**Dhx30 ATP-dependent RNA helicase DHX30 in Rattus norvegicus**

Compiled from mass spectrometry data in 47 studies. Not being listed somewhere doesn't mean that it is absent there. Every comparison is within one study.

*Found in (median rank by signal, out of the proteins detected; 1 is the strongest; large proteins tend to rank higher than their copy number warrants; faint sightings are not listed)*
* heart primordium [#960 of 7200 (1 study)]
* primitive heart tube [#1100 of 7100 (1 study)]
* skeletal muscle [#740 of 3400 (1 study)]
* R28 cells [#880 of 4200 (1 study)]
* lateral septum [#1000 of 3800 (1 study)]
* cortical neurons [#1100 of 4700 (1 study)]
* atrial cardiomyocytes [#1100 of 4400 (1 study)]
* cardiomyocytes [#1400 of 5500 (1 study)]
* frontal cortex [#1400 of 5800 (2 studies, 960 to 1900)]
* INS-1E cells [#2100 of 10000 (1 study)]
* hippocampus [#1900 of 8000 (3 studies, 1900 to 3300)]
* INS-1 cells [#1600 of 5000 (1 study)]
* INS-1 832/13 cells [#1300 of 3200 (1 study)]
* spinal cord [#1800 of 6200 (3 studies, 760 to 3300)]
* oligodendrocyte precursor cells [#1500 of 3400 (1 study)]
* cerebellum molecular layer [#1900 of 5100 (1 study)]
* cerebellar white matter [#1900 of 4900 (1 study)]
* RCS cells [#1600 of 3400 (1 study)]
* PC12 cells [#1200 of 1900 (1 study)]
* kidney [#2500 of 7300 (3 studies, 1500 to 4000)]
* neurointermediate lobe of pituitary [#2800 of 7400 (2 studies, 1700 to 3900)]
* testis [#1800 of 2900 (3 studies, 740 to 1900)]
* cardiomyocyte-neuron co-culture [#1700 of 2500 (1 study)]
* spermatids [#2200 of 4200 (1 study)]
* heart [#2800 of 6500 (2 studies, 1900 to 3700)]
* brain [#2700 of 5700 (2 studies, 1100 to 4200)]
* cultured neuronal cells [#2800 of 6300 (1 study)]
* spermatocytes [#2400 of 4300 (1 study)]
* lung [#3200 of 7600 (2 studies, 1800 to 4500)]
* Sertoli cells [#2500 of 4400 (1 study)]
* submandibular gland [#2600 of 4700 (1 study)]
* prostate [#2500 of 3900 (1 study)]
* liver [#3100 of 5600 (2 studies, 2900 to 3300)]
* astrocytes [#2500 of 3700 (1 study)]
* kidney tubules [#3300 of 5900 (1 study)]
* left ventricle [#3200 of 5400 (1 study)]
* glomerulus [#3400 of 6200 (1 study)]
* bone marrow mesenchymal stromal cells [#3800 of 7300 (1 study)]
* medial amygdala [#3000 of 4500 (1 study)]
* NR8383 cells [#3500 of 6000 (1 study)]
* right ventricle [#3300 of 5300 (1 study)]
* medial prefrontal cortex [#3100 of 4500 (1 study)]
* right atrium [#3800 of 5700 (1 study)]
* left atrium [#3900 of 5600 (1 study)]

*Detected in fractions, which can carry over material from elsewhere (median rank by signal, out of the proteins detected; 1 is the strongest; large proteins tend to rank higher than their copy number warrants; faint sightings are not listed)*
* liver, microsomes [#530 of 5400 (1 study)]
* frontal cortex, synaptosomes [#960 of 6700 (1 study)]
* INS-1E cells, nucleus [#1200 of 9300 (1 study)]
* L6 myoblasts, membranes [#1000 of 6200 (1 study)]
* cultured neurons, membranes [#670 of 2300 (1 study)]
* INS-1E cells, membranes [#1800 of 9300 (1 study)]

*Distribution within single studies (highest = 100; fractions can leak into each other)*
* skeletal muscle 100, testis 88, kidney 40, lung 27
* fractions of INS-1E cells: nucleus 100, membranes 36, whole 34, cytoplasm 15

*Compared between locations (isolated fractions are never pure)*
* cytoplasm vs total lysate — Rattus norvegicus INS-1E cells — 2.9-fold lower (n=3)
* nucleus vs total lysate — Rattus norvegicus INS-1E cells — 2.7-fold higher (n=3)
* left atrium vs left ventricle — heart tissue of rats — 1.7-fold lower (n=3)
* lung vs kidney — Rattus norvegicus — 1.6-fold lower (n=4)
* leg muscle vs kidney — Rattus norvegicus — 2.6-fold higher (n=4)
* testis vs kidney — Rattus norvegicus — 2.3-fold higher (n=4)